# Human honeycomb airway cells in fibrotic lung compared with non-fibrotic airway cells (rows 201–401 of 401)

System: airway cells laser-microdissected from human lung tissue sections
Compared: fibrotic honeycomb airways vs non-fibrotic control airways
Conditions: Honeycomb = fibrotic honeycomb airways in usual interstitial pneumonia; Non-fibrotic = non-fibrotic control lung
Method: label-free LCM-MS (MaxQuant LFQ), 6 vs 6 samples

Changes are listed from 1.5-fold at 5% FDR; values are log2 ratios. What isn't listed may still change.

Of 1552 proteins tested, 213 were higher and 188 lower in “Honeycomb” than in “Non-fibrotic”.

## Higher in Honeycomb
symbol	log2 ratio
NDUFV1	+1.0
UQCRB	+1.0
ACADVL	+1.0
ARL6IP5	+1.0
CD74	+1.0
C4B/C4A	+1.0
RPS26/RPS26P11	+1.0
LDHA	+1.0
PSMD2	+1.0
PSMB3	+1.0
RPS3	+1.0
SLC25A5	+1.0
EIF4A2	+0.9
KRT19	+0.9
ARPC1B	+0.9
ARCN1	+0.9
CRYM	+0.9
UGGT1	+0.9
ARF4	+0.9
SLC25A11	+0.9
CPNE3	+0.9
SSR4	+0.9
SPA17	+0.9
PRPF8	+0.9
EPHX1	+0.9
SLC25A13	+0.9
MYO6	+0.9
COPS2	+0.9
EFTUD2	+0.9
RPL30	+0.9
PRMT1	+0.9
CORO1B	+0.9
COPB2	+0.9
RPS20	+0.9
SPCS2	+0.9
EIF4A1	+0.8
IQGAP2	+0.8
UQCRFS1/UQCRFS1P1	+0.8
GALE	+0.8
RPL26L1/RPL26	+0.8
CYB5R3	+0.8
IGKV2-29/IGKV2D-26/IGKV2D-29	+0.8
PFKL	+0.8
RPL18	+0.8
CYB5R1	+0.8
BUB3	+0.8
RPS17	+0.8
TKFC	+0.8
ACTN1	+0.8
USO1	+0.8
SQOR	+0.8
RACK1	+0.8
PRPS1	+0.8
COPG1	+0.8
SERPINB6	+0.8
DDX3X	+0.8
AKR1B1	+0.7
QARS1	+0.7
ADH5	+0.7
PDLIM5	+0.7
ATP5F1C	+0.7
EEF1D	+0.7
KPNB1	+0.7
DDOST	+0.7
RPL9	+0.7
EEF1G	+0.7
GFUS	+0.7
STT3A	+0.7
RPS8	+0.7
IDH2	+0.7
VDAC1	+0.7
IST1	+0.7
CAPNS1	+0.7
TMT1A	+0.7
PSMA5	+0.7
CAPN1	+0.7
PSMC6	+0.7
CLTC	+0.7
IDH3A	+0.7
TMED2	+0.7
RPL28	+0.7
ACSS1	+0.7
SYNCRIP	+0.7
TXNRD1	+0.7
ETF1	+0.7
NAMPT	+0.7
CYCS	+0.7
XPO1	+0.6
VAPA	+0.6
RPS16	+0.6
VDAC3	+0.6
AGL	+0.6
PSMA6	+0.6
MYO1D	+0.6
ARL3	+0.6
PSMC1	+0.6
AP1M2	+0.6
PSMA3	+0.6
RAB11B/RAB11A	+0.6
PSMB2	+0.6
LRPPRC	+0.6
PAPSS1	+0.6
CCT4	+0.6
NAGK	+0.6
RPLP2	+0.6
PCCA	+0.6
GOT2	+0.6
PRDX4	+0.6
AP2M1	+0.6
IFT122	+0.6
TUFM	+0.6

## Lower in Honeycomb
gene	log2 ratio
PGRMC1	-0.9
ARRB1	-0.9
FUBP1	-0.9
PRKCSH	-0.9
LEMD2	-0.9
FBP1	-0.9
TALDO1	-0.9
EMD	-0.9
LMNA	-0.9
MYH14	-0.9
PLS1	-0.9
SPTBN1	-0.9
CAST	-0.9
AKAP9	-0.9
HSPA9	-0.9
EIF5A/EIF5AL1/EIF5A2	-0.9
CHTOP	-0.9
MAT2B	-0.9
ANXA3	-0.8
PPL	-0.8
SUCLG1	-0.8
RBM14	-0.8
HNRNPUL2	-0.8
VAMP8	-0.8
ALDH16A1	-0.8
TPR	-0.8
PPM1G	-0.8
CCAR1	-0.8
SMC1A	-0.8
PFN2	-0.8
EIF4H	-0.8
CELSR1	-0.8
PCBD1	-0.8
RPS5	-0.8
PARP1	-0.8
RIBC2	-0.8
HMGB3	-0.8
STX7	-0.8
SRRT	-0.8
MAPRE3	-0.8
DIABLO	-0.7
CC2D2A	-0.7
DGLUCY	-0.7
H3C15/H3-3A/H3C1/…	-0.7
ALYREF	-0.7
BCLAF1	-0.7
SRSF3	-0.7
EHD4	-0.7
DBI	-0.7
SON	-0.7
EPB41L1	-0.7
APOH	-0.7
HNRNPK	-0.7
PPIA	-0.7
LMNB2	-0.7
MAPK3	-0.7
H2AJ/H2AC20/H2AC18/…	-0.7
MAPK1	-0.7
ANXA4	-0.7
GNAS	-0.7
HCFC1	-0.7
PSIP1	-0.7
NELFB	-0.7
ASL	-0.7
PLIN3	-0.6
QDPR	-0.6
SRSF1	-0.6
RPL23	-0.6
ACAA2	-0.6
XRN2	-0.6
TPP1	-0.6
DEK	-0.6
ATP6V1B2	-0.6
OGDH	-0.6
TES	-0.6
CEP131	-0.6
UTRN	-0.6
SNTB1	-0.6
MAP1A	-0.6
DNAJB1	-0.6
MPST	-0.6
TRIM28	-0.6
PAICS	-0.6
NT5DC1	-0.6
HSD17B8	-0.6
UBE2N/UBE2NL	-0.6
G3BP1	-0.6
UBE2I	-0.6
TOM1	-0.6
SRSF7	-0.6